# Daphnia magna Histone H2A (APZ42_029135)

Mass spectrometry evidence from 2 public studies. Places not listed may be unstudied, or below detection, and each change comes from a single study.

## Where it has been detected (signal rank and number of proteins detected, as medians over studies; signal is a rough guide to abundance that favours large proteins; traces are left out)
• gut; rank 1300 of 5000 (1 study)
• whole organism; rank 1500 of 2300 (1 study)
• whole body; rank 2100 of 4400 (1 study)